Title: DNAJB11 (DnaJ homolog subfamily B member 11) in Canis lupus [P81999]

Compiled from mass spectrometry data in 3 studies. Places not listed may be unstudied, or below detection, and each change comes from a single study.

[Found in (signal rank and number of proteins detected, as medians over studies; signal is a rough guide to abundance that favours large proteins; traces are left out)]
• endothelial colony-forming cells: no. 970 of 7200 (1 study)
• SI-6 cells (Canis lupus familiaris with Influenza A virus): no. 750 of 1300 (1 study)
• MDCK cells (Canis lupus familiaris with Influenza A virus): no. 750 of 1300 (1 study)

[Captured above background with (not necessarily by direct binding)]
• anti-GFP pull-downs from MDCK-C7 cells expressing tagged human claudins or GFP | claudin 10b pull-down vs GFP alone | 3.7× (n=4)
• anti-GFP pull-downs from MDCK-C7 cells expressing tagged human claudins or GFP | claudin 12 pull-down vs GFP alone | 2.6× (n=4)
• anti-GFP pull-downs from MDCK-C7 cells expressing tagged human claudins or GFP | claudin 5 pull-down vs GFP alone | 2.8× (n=4)